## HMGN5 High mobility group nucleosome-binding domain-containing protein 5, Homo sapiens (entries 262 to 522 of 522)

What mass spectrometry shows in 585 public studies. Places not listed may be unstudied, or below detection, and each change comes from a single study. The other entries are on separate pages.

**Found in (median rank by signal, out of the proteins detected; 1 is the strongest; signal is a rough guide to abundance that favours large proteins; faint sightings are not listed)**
- breast tumor | no. 3000 of 4900 (1 study)
- aortic valve | no. 2700 of 3800 (1 study)
- U1 cells (Homo sapiens with Human immunodeficiency virus 1) | no. 3400 of 6400 (1 study)
- SK-MEL-28 cells | no. 4500 of 11000 (1 study)
- tumor | no. 3400 of 6200 (1 study)
- NCI-H2030 cells | no. 3400 of 6200 (1 study)
- NCI-H1568 cells | no. 3700 of 7200 (1 study)
- iPSC-derived cardiac cells | no. 3600 of 6800 (1 study)
- MDA-MB-468 cells | no. 4100 of 8800 (2 studies, 3300 to 4800)
- HPAC cells | no. 3400 of 6100 (1 study)
- MAST109 cells | no. 4100 of 8700 (1 study)
- T24 cells | no. 3900 of 7700 (2 studies, 1300 to 6600)
- primary hepatocytes | no. 3300 of 5400 (2 studies, 3200 to 3400)
- QBI-293 cells | no. 3700 of 7000 (1 study)
- KM12SM cells | no. 3700 of 6700 (1 study)
- peripheral blood AML blasts | no. 3300 of 5500 (1 study)
- HaCaT cells | no. 4100 of 8400 (3 studies, 2900 to 4500)
- lentoid bodies | no. 4200 of 8700 (1 study)
- HFFF2 cells | no. 3700 of 6700 (1 study)
- IGROV1 cells | no. 3300 of 5200 (1 study)
- HT-29 cells | no. 4000 of 7500 (5 studies, 1500 to 4200)
- MOLM-13 cells | no. 4000 of 7600 (2 studies, 2500 to 5500)
- colorectal tumor | no. 4600 of 10000 (1 study)
- NT2-D1 cells | no. 3200 of 4800 (1 study)
- naive T cells | no. 3400 of 5400 (1 study)
- soleus muscle | no. 3500 of 5800 (1 study)
- MCF7 cells | no. 4200 of 8300 (5 studies, 1300 to 5700)
- A549 cells | no. 4200 of 8000 (9 studies, middle half 3000 to 5200)
- pancreas | no. 3700 of 6300 (2 studies, 3400 to 4100)
- MCF7 and T47D cells | no. 4000 of 7400 (1 study)
- ovarian tumor | no. 4000 of 7300 (3 studies, 2800 to 4600)
- ARPE-19 cells | no. 4300 of 8300 (1 study)
- SK-MEL-239 cells | no. 3200 of 4700 (1 study)
- Burkitt lymphoma tumor | no. 3300 of 4900 (1 study)
- foreskin fibroblasts | no. 4500 of 9000 (1 study)
- colon goblet cells | no. 3900 of 6800 (1 study)
- H4 cells | no. 3400 of 5100 (1 study)
- SNU-C5 cells | no. 4300 of 8000 (1 study)
- NCI-H1975 cells | no. 4300 of 7900 (1 study)
- HPNE cells | no. 3400 of 4900 (1 study)
- exocrine pancreas | no. 3700 of 5800 (2 studies, 3300 to 4100)
- SNU-C5 cells (Homo sapiens with Escherichia coli) | no. 4600 of 9100 (1 study)
- embryoid bodies | no. 4100 of 7200 (1 study)
- induced neurons | no. 4300 of 7800 (2 studies, 2600 to 6100)
- hippocampal graft (Homo sapiens with Mus musculus) | no. 4300 of 7600 (1 study)
- microglia | no. 4200 of 7200 (1 study)
- fibroblasts (Homo sapiens with Human betaherpesvirus 5) | no. 4100 of 6900 (1 study)
- urothelial cells | no. 4300 of 7500 (1 study)
- cerebral cortex | no. 3900 of 6200 (2 studies, 3600 to 4300)
- VL-17A cells | no. 3900 of 6100 (1 study)
- iPSC-derived dopaminergic neurons | no. 4700 of 8800 (1 study)
- liver spheroids | no. 3900 of 5900 (1 study)
- MFM223 and MDA-MB-231 cells | no. 4200 of 6900 (1 study)
- HUVEC | no. 4600 of 8500 (3 studies, 3800 to 6100)
- BT-474 cells | no. 4000 of 6100 (3 studies, 2300 to 4200)
- A549 cells (Homo sapiens with Simian adenovirus Y25 with Severe acute respiratory syndrome coronavirus 2) | no. 4100 of 6400 (1 study)
- urothelial cells (Homo sapiens with BK polyomavirus) | no. 4500 of 7500 (1 study)
- 1BR3-hTERT cells | no. 4500 of 7400 (1 study)
- esophagus | no. 4000 of 6000 (1 study)
- Huh7 cells (Homo sapiens with Severe acute respiratory syndrome coronavirus 2) | no. 4500 of 7600 (1 study)
- iPSC-derived neurons | no. 4300 of 6600 (5 studies, 1700 to 5300)
- cultured cancer cells | no. 4800 of 8300 (1 study)
- kidney cortex | no. 4200 of 6200 (1 study)
- pericytes (Homo sapiens with Human immunodeficiency virus 1 with Severe acute respiratory syndrome coronavirus 2) | no. 4300 of 6500 (1 study)
- enteroids | no. 4200 of 6300 (1 study)
- pericytes (Homo sapiens with Severe acute respiratory syndrome coronavirus 2) | no. 4300 of 6500 (1 study)
- EOL-1 cells | no. 4100 of 5900 (1 study)
- BLM cells | no. 4700 of 7700 (1 study)
- OCI-AML3 cells | no. 4200 of 6000 (1 study)
- 1321N1 cells | no. 5600 of 11000 (1 study)
- WM239A cells | no. 4600 of 7200 (1 study)
- kidney tubular epithelial cells | no. 5300 of 9200 (1 study)
- dermal fibroblasts | no. 4700 of 7500 (2 studies, 4400 to 5100)
- osteosarcoma cells | no. 4600 of 7100 (1 study)
- PEO1 cells | no. 4400 of 6300 (1 study)
- gastric cancer cell lines | no. 4800 of 7500 (1 study)
- brain endothelial cells | no. 5200 of 8500 (1 study)
- endothelial colony forming cells | no. 5200 of 8300 (1 study)
- KCNR cells | no. 5400 of 8700 (1 study)
- hTERT RPE-1 cells | no. 5200 of 7800 (2 studies, 4700 to 5600)
- kidney endothelial cells | no. 5400 of 8500 (1 study)
- HT-1080 cells | no. 5600 of 8900 (1 study)
- trophectoderm-like cells | no. 5500 of 8600 (1 study)
- A-498 cells | no. 5100 of 7400 (1 study)
- H441 cells | no. 5200 of 7600 (1 study)
- aortic endothelial cells | no. 5600 of 8600 (1 study)
- PANC-1 cells | no. 5900 of 8600 (1 study)
- SH-SY5Y cells | no. 6300 of 9500 (2 studies, 6200 to 6400)

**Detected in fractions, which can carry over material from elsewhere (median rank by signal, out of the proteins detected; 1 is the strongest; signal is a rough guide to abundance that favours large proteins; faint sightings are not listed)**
- MDA-MB-231 cells, perchloric acid-soluble fraction | no. 15 of 540 (1 study)
- HL-60 cells, nucleus | no. 33 of 1900 (1 study)
- UL3 cells, acid-soluble proteins | no. 40 of 340 (1 study)
- HEK293 cells, nucleoplasm | no. 310 of 4000 (1 study)
- HAP1 cells, nucleus | no. 320 of 2400 (1 study)
- BEAS-2B cells, nucleus | no. 610 of 3600 (1 study)
- KBM-7 cells, chromatin | no. 620 of 3200 (1 study)
- HD-MB03 cells, nucleus | no. 520 of 2200 (1 study)
- HEK293 cells, culture medium | no. 710 of 2500 (1 study)
- KG-1a cells, SMA-resistant membranes | no. 800 of 2700 (1 study)
- HEK293F cells, cytoplasm | no. 1300 of 5700 (1 study)
- colorectal cancer cell lines, culture medium | no. 1100 of 4100 (1 study)
- retina, lysis buffer extract | no. 1200 of 4400 (1 study)

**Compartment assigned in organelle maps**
- nucleus | NCI-H1568 cells, NCI-H1975 cells, NCI-H2009 cells, U2OS cells

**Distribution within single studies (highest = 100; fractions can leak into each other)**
- bone cancer cell lines 100, haematopoietic and lymphoid cancer cell lines 79, prostate cancer cell lines 44, ovary cancer cell lines 40, down to autonomic ganglia cancer cell lines 6
- HCC1187 cells 100, HCC70 cells 33, BT-549 cells 14, HCC1937 cells 13, down to HCC1954 cells 9
- HCC1419 cells 100, HCC38 cells 64, T47D cells 62, CAL-51 cells 60, down to BT-20 cells 20
- MDA-MB-453 cells 100, SUM185PE cells 30, HCC1937 cells 29, HCC2157 cells 24, down to MDA-MB-468 cells 11
- induced pluripotent stem cells 100, embryoid bodies 44, foreskin fibroblasts 9
- RKO cells 100, induced pluripotent stem cells 70, HT-29 cells 26
- embryonic stem cells 100, embryoid bodies 91, foreskin fibroblasts 33
- embryonic stem cells 100, embryoid bodies 70, foreskin fibroblasts 34
- SKM-1 cells 100, SET-2 cells 91, Kasumi-1 cells 89, HL-60 cells 72, down to KG-1 cells 3
- SK-MEL-3 cells 100, G-361 cells 55, RPMI-7951 cells 24, SK-MEL-1 cells 24, down to SH-4 cells 8
- RPMI-8402 cells 100, PF-382 cells 79, MOLT-4 cells 78, TANOUE cells 75, down to DND-41 cells 11
- TT cells 100, KYSE-270 cells 54
- HEK293T cells 100, U2OS cells 33, HCT116 cells 11, RPE1 cells 7
- HuH-1 cells 100, PLC/PRF/5 cells 47, PH5CH hepatocytes 19, Hep3B cells 17, down to HLF cells 3
- SK-MEL-2 cells 100, Jurkat cells 88, SK-MEL-147 cells 86, K562 cells 81, down to A431 cells 3
- colorectal cancer cell lines culture medium 100, pancreatic cancer cell lines culture medium 57, cancer-associated fibroblasts culture medium 56, lung cancer cell lines culture medium 52
- AsPC-1 cells 100, HPAC cells 44, PANC-1 cells 8, Panc 10.05 cells 4, down to SW1990 cells 2
- LNCaP cells 100, Jurkat cells 41, HEK293 cells 38, K562 cells 37, down to GAMG cells 1
- HuH-1 cells 100, PLC/PRF/5 cells 47, PH5CH cells 19, Hep3B cells 17, down to HLF cells 3
- GIN8 cells 100, GIN28 cells 16, astrocytes 10
- A2780 cells 100, CaOV3 cells 46, IGROV1 cells 37, OVSAHO cells 31, down to NIH:OVCAR-3 cells 19
- fractions of neural stem cells: nucleus 100, whole 17, cytosol 8
- MOLM-16 cells 100, K562 cells 84, NOMO-1 cells 13
- MCF10A cells 100, BT-549 cells 2, MDA-MB-231 cells 1

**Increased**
- human A375 melanoma cells | vemurafenib (24 h) vs untreated | 1.6-fold (n=3)
- BRAF-inhibitor-resistant human A375R melanoma cells selected with PLX4032 vs human A375 melanoma cells | BRAF-inhibitor-resistant A375R vs parental A375, both DMSO-treated | 1.8-fold (n=4)
- human A549 cells | NS1 G184R vs NS1 G184 virus (dsRNA-binding mutant, F103/M106 background) | 1.8-fold (n=6)
- human A549 lung adenocarcinoma cells expressing ACE2 and H2B-mRFP, infected with SARS-CoV-2 | MDM2 knockout vs non-targeting control, both infected with SARS-CoV-2 | 1.6-fold (n=4)
- human A549 lung adenocarcinoma cells | dexamethasone (1 µM, 48 h) vs untreated | 2.9-fold (n=4)
- primary B cells isolated from human peripheral blood and cultured | EBV infection (7 days) vs uninfected | 1.6-fold (n=3)
- primary B cells isolated from human peripheral blood and cultured | EBV infection (14 days) vs uninfected | 2.1-fold (n=3)
- primary B cells isolated from human peripheral blood and cultured | EBV infection (28 days) vs uninfected | 2.2-fold (n=3)
- chromatin fraction of human BLaER1 cells | 24 h after induction vs uninduced, both DMSO vehicle | 1.5-fold (n=3)
- adipocytes differentiated in culture from stromal vascular fraction cells of human subcutaneous adipose tissue | rosiglitazone vs solvent control | 1.8-fold (n=7)
- human HCT116 colorectal cancer cells | CSC-enriched spheroids in serum-free 3D culture vs adherent parental cells in serum-containing medium | 3.8-fold (n=3)
- human Hep3B hepatoma cells with endogenous PNPLA3 (HiBiT-tagged) | PNPLA3-I148M vs wild-type PNPLA3 | 1.7-fold (n=8)
- human Hep3B hepatoma cells with endogenous PNPLA3 (HiBiT-tagged) | PNPLA3-I148M vs wild-type PNPLA3, both treated with oleic acid for 16 h | 1.8-fold (n=8)
- proliferative early-passage human IMR90 lung fibroblasts | serum starvation (0.01% FBS, 1 day) vs complete medium | 1.5-fold (n=3)
- H9 human embryonic stem cells differentiating into induced neurons by NGN2 induction | day 1 vs day 0 of neuronal differentiation | 1.6-fold (n=2)
- H9 human embryonic stem cells differentiating into induced neurons by NGN2 induction | day 2 vs day 0 of neuronal differentiation | 1.5-fold (n=2)
- H9 human embryonic stem cells differentiating into induced neurons by NGN2 induction | day 4 vs day 0 of neuronal differentiation | 1.4-fold (n=2)
- H9 human embryonic stem cells differentiating into induced neurons by NGN2 induction | day 12 vs day 0 of neuronal differentiation | 1.4-fold (n=2)
- human induced pluripotent stem cells 201B7 vs human dermal fibroblasts HDF1388 in culture | iPSC 201B7 vs parental dermal fibroblasts | 2.1-fold (n=3)
- human induced pluripotent stem cells differentiated into keratinocytes in culture | passage 0 vs day 17 of differentiation | 2.1-fold (n=5)
- immortalized human KM155C25 skeletal muscle satellite cells | differentiation day 1 (24 h) vs proliferating myoblasts (day -1) | 1.7-fold (n=3)
- immortalized human KM155C25 skeletal muscle satellite cells | differentiation day 2 (48 h) vs proliferating myoblasts (day -1) | 1.6-fold (n=3)
- immortalized human KM155C25 skeletal muscle satellite cells | differentiation day 3 (72 h) vs proliferating myoblasts (day -1) | 2.2-fold (n=3)
- immortalized human KM155C25 skeletal muscle satellite cells | differentiation day 4 (96 h) vs proliferating myoblasts (day -1) | 2.7-fold (n=3)
- human LNCaP prostate cancer cells grown in 2D culture | bicalutamide-resistant vs parental | quantified only in Bicalutamide-resistant 2D (n=3)
- human LX2 hepatic stellate cells | A-83-01 vs no inhibitor, both with TGFb | 2.8-fold (n=3)
- human MCF7 breast cancer cells | long-term estrogen-deprived (LTED) vs parental, both serum-starved and unstimulated | 5.3-fold (n=3)
- human MCF7 breast cancer cells | long-term estrogen-deprived (LTED) cells in their own estrogen-free medium vs parental cells in normal medium | 3.7-fold (n=3)
- human MCF7 breast cancer cells | long-term estrogen deprivation vs parental regular medium | 3-fold (n=3)
- hSYN1::dTomato-positive cells FACS-sorted from telencephalic organoids grown from human H9 dual reporter stem cells | day 120 vs day 40 in hSYN1::dTomato+ neurons | 1.4-fold (n=3)
- human PANC-1 pancreatic cancer cells | RMC-7977 (168 h) vs DMSO | 1.6-fold (n=3)
- human PaTu-8902 pancreatic cancer cells | 500 nM brequinar (7 days) vs DMSO | 1.4-fold (n=3)
- human PaTu-8988T pancreatic cancer cells | 5 uM brequinar (24 h) vs DMSO | 1.8-fold (n=3)
- orthotopic tumours from human LNCaP prostate cancer cells grown in the prostate of male nude mice | castration-resistant LNCaP-AI vs hormone-naive LNCaP tumours | 6.8-fold (n=3)
- in vitro differentiated human SGBS adipocytes | rosiglitazone vs DMSO (4 days) | 1.9-fold (n=4)
- in vitro differentiated human SGBS adipocytes | rosiglitazone vs DMSO (8 days) | 2.2-fold (n=3)
- human SH-SY5Y neuroblastoma cells | differentiation for 10 days vs undifferentiated, wild type | 3-fold (n=3)
- human SKOV3-IP1 ovarian cancer cells | 500 nM decitabine vs untreated | 4.4-fold (n=3)
- in vitro stimulated primary human T cells | chronic vs acute stimulation at day 8 | 4.7-fold (n=3)
- human naive pluripotent stem cells differentiated in 2D culture toward trophectoderm | 2% DMSO vs N2B27 medium without DMSO | 1.7-fold
- human U251 glioblastoma cells under continuous temozolomide treatment | temozolomide for 6 days vs untreated | 1.7-fold (n=5)
- human U251 glioblastoma cells under continuous temozolomide treatment | temozolomide for 10 days vs untreated | 1.9-fold (n=5)
- human U251 glioblastoma cells under continuous temozolomide treatment | temozolomide for 13 days vs untreated | 1.8-fold (n=5)

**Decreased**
- human A375 melanoma cells | CR-1-31-B (10 nM, 36 h) vs DMSO | 1.7-fold (n=4)
- BRAF-inhibitor-resistant human A375R melanoma cells selected with PLX4032 | CR-1-31-B (10 nM, 36 h) vs DMSO | 1.5-fold (n=4)
- primary B cells isolated from human peripheral blood and cultured | EBV infection (2 days) vs uninfected | 1.4-fold (n=3)
- human BT-549 breast cancer cells vs human MCF-10A breast epithelial cells | BT-549 triple-negative breast cancer cells vs non-tumorigenic MCF-10A cells | 52-fold (n=9)
- human clear cell renal cell carcinoma (ccRCC) cell line cells | STBD1 siRNA knockdown vs control siRNA | 2.2-fold (n=3)
- colon tissue from colorectal cancer patients | colorectal cancer tumor vs adjacent normal tissue | 1.5-fold (n=45)
- 10-week cortical organoids differentiated from human induced pluripotent stem cells vs human induced pluripotent stem cells (UCLiOO017-A-1 line) | cortical organoids (IDMA medium) vs undifferentiated iPSCs | quantified only in iPSC (n=3)
- cultured human cells | STM METTL3 inhibitor vs DMSO | 1.3-fold (n=4)
- embryoid bodies differentiated from human hi12 iPSCs vs human hi12 induced pluripotent stem cells | embryoid bodies vs iPSCs | 2.3-fold (n=3)
- embryoid bodies differentiated from human HS980 embryonic stem cells vs human HS980 embryonic stem cells | embryoid body differentiation vs undifferentiated stem cells | 1.4-fold (n=3)
- laser-microdissected epithelial cells from human fallopian tube lesions and high-grade serous carcinoma | invasive carcinoma vs FOXJ1-negative epithelium | 2.7-fold (n=6)
- conditioned medium of patient-derived human glioblastoma cell lines MGG4, MGG6 and MGG8 | differentiated glioma cells vs glioma stem-like cells | 6.5-fold (n=3)
- human HCT116 colorectal cancer cells | BRG1 knockout after 8 months vs early time point | 1.8-fold (n=2)
- urea-soluble insoluble fraction of human HEK293 cells transfected with huntingtin exon 1 constructs | Httex1 72Q vs Httex1 16Q | 4.8-fold (n=3)
- human HEK293T cells | POMGNT1 knockout vs wild type | 3.5-fold (n=5)
- human HEK293T cells | NDUFA8 knockout vs wild type | 1.7-fold (n=3)
- human HEK293T cells | MG132 vs DMSO in complete medium | 1.7-fold (n=4)
- human HEK293T cells | MG132 vs DMSO in cysteine-free medium | 2-fold (n=4)
- human HMC3 microglia cells | PLD3 knockout vs wild type | 1.6-fold (n=3)
- human hiPSC-derived Ngn2-induced neurons vs human hiPSCs | Ngn2-induced neurons (18 days) vs hiPSCs | 5.3-fold (n=2)
- human iPSC-derived cells carrying doxycycline-inducible NGN2, cultured feeder-free | day 7 of neuronal induction vs undifferentiated iPSCs | 2.7-fold (n=3)
- human iPSC-derived cells carrying doxycycline-inducible NGN2, cultured feeder-free | day 14 of neuronal induction vs undifferentiated iPSCs | 7.4-fold (n=3)
- infrarenal abdominal aorta tissue from human adults | aneurysm tissue without thrombus vs control aorta | 1.5-fold (n=5)
- human iPSC-derived cardiomyocytes | day 60 vs day 5 of maturation, cTnC D65A mutant | 6.6-fold (n=3)
- human iPSC-derived endothelial cells vs human induced pluripotent stem cells | iPSC-derived endothelial cells (day 21) vs undifferentiated iPSCs | 5.3-fold (n=3)
- human induced pluripotent stem cells differentiated into keratinocytes in culture | day 17 of differentiation vs day 0 | 3.6-fold (n=5)
- human KOLF2.1J iPSCs differentiated into neurons in culture | day 7 of neuronal differentiation vs undifferentiated iPSCs | 2.8-fold (n=5)
- human KOLF2.1J iPSCs differentiated into neurons in culture | day 10 of neuronal differentiation vs undifferentiated iPSCs | 2.5-fold (n=5)
- human KOLF2.1J iPSCs differentiated into neurons in culture | day 14 of neuronal differentiation vs undifferentiated iPSCs | 5.4-fold (n=5)
- human NGN3-inducible iPSC-derived neurons (NGN3m line) differentiated in culture | day 5 vs day 0 of doxycycline-induced NGN3 differentiation | 2.4-fold (n=3)
- human NGN3-inducible iPSC-derived neurons (NGN3m line) differentiated in culture | day 5 vs day 3 of doxycycline-induced NGN3 differentiation | 2.4-fold (n=3)
- human Ff-I01 iPSCs differentiated into hepatocyte-like cells in 2D culture | day 4 of differentiation vs day 0 iPSCs | 4-fold (n=2)
- human Ff-I01 iPSCs differentiated into hepatocyte-like cells in 2D culture | day 7 of differentiation vs day 0 iPSCs | 6.2-fold (n=3)
- human Ff-I01 iPSCs differentiated into hepatocyte-like cells in 2D culture | day 9 of differentiation vs day 0 iPSCs | 4.6-fold (n=3)
- human Ff-I01 iPSCs differentiated into hepatocyte-like cells in 2D culture | day 11 of differentiation vs day 0 iPSCs | 4.6-fold (n=3); this study has 3 more such comparisons
- human jejunal enteroids derived from adult stem cells | apical-out suspension culture vs Matrigel culture, both in differentiation medium for 6 days | 2.3-fold (n=4)
- human K029A melanoma cells | chronic BRAF-inhibitor resistant vs parental, both DMSO-treated | 12-fold (n=3)
- human LM3 hepatocellular carcinoma cells | MALAT1 knockdown vs negative control | 2.3-fold (n=3)
- human LUHMES cells differentiated towards neurons in culture | day 15 of differentiation vs day 0, wild type | 3.8-fold (n=3)
- human MCF10A cells | TGF-β1 (10 days) vs untreated | 2.8-fold (n=2)
- human MDA-MB-231 breast cancer cells | palbociclib (7 days) vs DMSO, in serum-containing medium | 1.4-fold (n=2)
- human MDA-MB-231 breast cancer cells | palbociclib (7 days) vs DMSO, serum-free medium for the last 24 h | 1.5-fold (n=3)
- human MDA-MB-231 breast cancer cells vs human MCF-10A breast epithelial cells | MDA-MB-231 triple-negative breast cancer cells vs non-tumorigenic MCF-10A cells | 52-fold (n=9)
- human MHH-ES-1 Ewing sarcoma cells with doxycycline-inducible EWSR1-FLI1 shRNA | doxycycline-induced EWSR1-FLI1 knockdown vs untreated | 1.5-fold (n=3)
- human NCI-H660 cells | compound T (48 h) vs DMSO | 1.7-fold (n=3)
- human NCI-H929 multiple myeloma cells | KANSL2 overexpression vs empty-vector control | 1.8-fold (n=4)
- human PaTu-8902 pancreatic cancer cells | 5 uM brequinar (7 days) vs DMSO | 1.4-fold (n=3)
- human PC-3 prostate cancer cells | long-term zinc treatment vs untreated | quantified only in PC-3 control (n=3)
- human PC3 prostate cancer cells vs human RWPE-1 benign prostate epithelial cells | PC3 prostate cancer cells vs benign RWPE-1 cells, both in MEM | 1.7-fold (n=3)
- human RD embryonal rhabdomyosarcoma cells | STAU1 knockdown vs control | 2.7-fold (n=3)
- human induced pluripotent stem cell-derived retinal pigment epithelium monolayers | 48 h after enzymatic dissociation vs undissociated monolayer | 1.7-fold (n=3)
- intact dorsal forebrain-enriched telencephalic organoids grown from human H9 embryonic stem cells | day 90 vs day 60 | 1.7-fold (n=3)
- PMA-differentiated human THP-1 macrophages vs human THP-1 cells | PMA-differentiated M0 macrophages vs undifferentiated THP-1 monocytes | 2.9-fold (n=3)
- human WaGa Merkel cell carcinoma cells | TA shRNA knockdown vs wild type (10 days) | 1.5-fold (n=3)
- human WERI-RB1 retinoblastoma cells | etoposide-resistant WERI-ETOR vs parental WERI-RB1 | quantified only in WERI-RB1 (n=5)

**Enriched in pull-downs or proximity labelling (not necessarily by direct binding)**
- EdU-labelled chromatin pull-downs from human cultured cells | 50 µM EdU vs no EdU | quantified only in 50 µM EdU (n=3)
- acyl-biotin exchange streptavidin pull-downs from human HEK293 cells | hydroxylamine-treated (S-palmitoylated protein enrichment) vs no hydroxylamine control | quantified only in hydroxylamine (n=4)
- streptavidin-bead pull-downs from human HEK293T cell lysate | nucleosome pull-down vs empty beads | 86-fold (n=3)
- streptavidin-bead pull-downs from human HEK293T cell lysate | chromatosome (unmodified H1.2) pull-down vs empty beads | 72-fold (n=3)

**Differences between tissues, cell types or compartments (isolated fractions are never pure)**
- Homo sapiens | blood outgrowth endothelial cells vs umbilical vein endothelial cells, both untreated | 2.9-fold lower (n=3)
- Homo sapiens culture medium | CAF secretome vs colorectal cancer cell secretome | 2.2-fold lower (n=9)
- Homo sapiens CD4+ T cells | nucleus vs cytosol, resting cells | 3.2-fold higher (n=3)
- Homo sapiens cultured cells | nucleus vs cytoplasm in mock-infected cells | 13-fold higher (n=4)
- laser-microdissected epithelial cells from human fallopian tube lesions and high-grade serous carcinoma | FOXJ1-positive vs FOXJ1-negative epithelium | 2.5-fold higher (n=25)
- Homo sapiens | fibroblasts vs iPSCs | 11-fold lower (n=3)
- Homo sapiens | foreskin fibroblasts vs H9 embryonic stem cells | 3-fold lower (n=3)
- Homo sapiens | foreskin fibroblasts vs HS980 embryonic stem cells | 2.8-fold lower (n=3)
- Homo sapiens | HepG2 cells vs PH5CH hepatocytes | quantified only in PH5CH (n=3)
- Homo sapiens | HLE cells vs PH5CH hepatocytes | 3-fold lower (n=3)
- Homo sapiens | HT-29 cells vs iPSCs | 2.5-fold lower (n=3)
- Homo sapiens | Huh-7 Lunet hepatoma cells vs HEK293 cells | quantified only in HEK293 (n=4)
- extracellular vesicles from conditioned medium of human Jurkat cells | 100,000 g pellet vs 10,000 g pellet | 2.3-fold lower (n=3)
- human neural stem cells | nucleus vs whole cell input | 5.6-fold higher (n=4)
- human neural stem cells | nucleus vs cytosol | 12-fold higher (n=4)
- Homo sapiens | hSYN1::dTomato+ neurons vs SOX2::EGFP+ progenitors at day 40 | 2.3-fold lower (n=3)
- Homo sapiens | hSYN1::dTomato+ neurons vs SOX2::EGFP+ progenitors at day 60 | 2.1-fold lower (n=3)
- Homo sapiens | hSYN1::dTomato+ neurons vs SOX2::EGFP+ progenitors at day 90 | 1.4-fold lower (n=3)
- Homo sapiens | islets vs exocrine tissue, non-pregnant | 2.3-fold higher (n=6)
- Homo sapiens | RKO cells vs iPSCs | 1.4-fold higher (n=3)

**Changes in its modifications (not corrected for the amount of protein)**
- K131 acetylation (P82970): human HAP1 cells | catalytically inactive HDAC1 transgene vs wild type | 2.8-fold higher (n=3)
- K131 acetylation (P82970): human HAP1 cells | catalytically inactive HDAC3 transgene vs wild type | 2.4-fold higher (n=3)
- K131 acetylation (P82970): human HAP1 cells | HDAC3 knockout with catalytically inactive HDAC3 vs wild type | 2.1-fold lower (n=3)
- K158 acetylation (P82970): human HAP1 cells | HDAC3 knockout with catalytically inactive HDAC3 vs wild type | 1.5-fold lower (n=3)
- K166 acetylation (P82970): human HAP1 cells | HDAC3 knockout with catalytically inactive HDAC3 vs wild type | 2.4-fold lower (n=3)
- K192 acetylation (P82970): human HAP1 cells | HDAC3 knockout with catalytically inactive HDAC3 vs wild type | 2-fold lower (n=3)
- K253 acetylation (P82970): human HAP1 cells | HDAC3 knockout with catalytically inactive HDAC3 vs wild type | 1.6-fold lower (n=3)
- K257 acetylation (P82970): human HAP1 cells | catalytically inactive HDAC3 transgene vs wild type | 2.4-fold higher (n=3)
- K95 acetylation (P82970): human NCI-H929 multiple myeloma cells | KANSL2 overexpression vs empty-vector control | 1.8-fold lower (n=4)
- T31 phosphorylation (P82970): human A549 cells | HBSS starvation (1 h) vs fed DMEM | 1.7-fold lower (n=6)
- T31 phosphorylation (P82970): human BL-2 Burkitt lymphoma cells | 30 min anti-IgM stimulation vs unstimulated, both with DMSO solvent | 1.7-fold lower (n=2)
- T31 phosphorylation (P82970): human DLD-1 cells | 10% serum (10 min) vs untreated | 6.6-fold lower (n=4)
- T31 phosphorylation (P82970): human pluripotent stem cells differentiating into cerebral organoids | 8 days vs 0 min of differentiation | 1.5-fold lower (n=4)